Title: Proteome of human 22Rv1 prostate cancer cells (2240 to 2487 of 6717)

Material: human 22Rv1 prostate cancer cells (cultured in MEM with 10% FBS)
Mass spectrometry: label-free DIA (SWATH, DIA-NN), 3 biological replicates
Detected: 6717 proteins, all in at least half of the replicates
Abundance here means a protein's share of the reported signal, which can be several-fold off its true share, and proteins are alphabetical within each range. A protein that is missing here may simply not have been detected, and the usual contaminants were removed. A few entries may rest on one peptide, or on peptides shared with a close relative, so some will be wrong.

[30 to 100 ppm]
AAMP; ABCF1; ACAD8; ACYP1; AHNAK2; AKR1A1; AKR1E2; ALDH1L2; AMFR; ANKHD1; ARFGEF1; ARHGEF7; ASL; ASMTL; ATL2; ATOX1.
ATP1A3; BCAS2; C11orf68; C11orf98; CARM1; CASK; CBFB; CBX8; CCDC47; CCS; CDK4; CFDP1; CFL2; CHMP1A; CMC1; CNOT3.
CNOT9; COIL; COLGALT1; COMMD2; COPS7A; CPT1A; CREB1; CROT; CSK; CSNK2A2; CSRP1; CST3; CSTF1; CWC15; CWF19L2; DCAF7.
DCTN3; DDX56; DENR; DSP; DUSP12; DYNC1LI2; EARS2; EBNA1BP2; EHBP1; EHD4; ELP1; EMC1; EMD; ENY2; ERH; ERO1A.
ETHE1; EXOC1; EXOC4; EXOSC1; EXOSC10; EXOSC5; EXOSC7; EXOSC9; FADS2; FAF1; FAM210A; FAM3C; FAM98A; FASTKD2; FIBP; FLOT2.
FN3KRP; FOXK1; FOXRED1; GINS3; GIT1; GLUL; GLYR1; GMPPA; GNL1; GOLGA3; GPKOW; GSTM3; GTF2B; GTF2F1; GTF2F2; GTF2H2/GTF2H2C.
GUK1; GUSB; HACL1; HIP1; HK2; HLTF; HMOX2; HNRNPA3; HSDL1; HSPA13; IDE; IGF2R; IMPDH1; IQSEC2; JAGN1; KDM1A.
LAMTOR1; LAMTOR2; LARP7; LAS1L; LIN7A; LNPEP; LRRC40; LZIC; MGME1; Mgu; MIA2; MLF2; MLH1; MOB4; MRPL2; MRPL40.
MRPS9; NARS2; NDUFA11; NDUFB11; NDUFB5; NDUFS5; NECAP1; NELFB; NES; NOP16; NT5DC1; NT5DC3; NUBP1; NUDT4; OSGEP; P4HA1.
PAPOLA; PCYT2; PEG10; PHAX; PHF6; PIGS; PIGT; PIP5K1A; PIR; PLCB3; PLRG1; POFUT1; POLD2; POLE3; PPM1A; PPP1R13L.
PPP2R5D; PPT1; PRIM1; PRPF4; PRPSAP1; PSMF1; PTPRF; PUM3; PUS7; PYGB; PYM1; RAB3GAP2; RABAC1; RANBP2; RAP2B; RAVER1.
RCC1L; RHOT1; RIOK3; RNASET2; RNMT; RPL36A; RPP30; RRAGA; RRM2B; RTCA; RTF1; RWDD4; SAMHD1; SBNO1; SCFD1; SDR39U1.
SEC24A; SETD7; SHC1; SLC16A1; SLC25A40; SLC30A9; SLC38A1; SLC44A2; SMAP1; SNX1; SNX5; SPAG9; SPATS2L; SPINT2; SPTBN1; SRP54.
SRSF4; SSX2IP; STAG2; STAMBP; STAT1; STAU1; SUGT1; TACO1; TATDN3; TBC1D5; TBCC; TBCK; THNSL1; THOC2; TMEM192; TMEM30A.
TMEM41B; TOMM22; TRMT6; TTC1; TXLNA; UBE2A; UBE2C; UBE2Q1; UBE3C; UGGT1; UGT2B15; UQCC1; USP15; USP39; VKORC1L1; VMP1.
VPS13A; WASL; WDR17; WNK1; WRNIP1; XRCC1; ZC3H15; ZNFX1.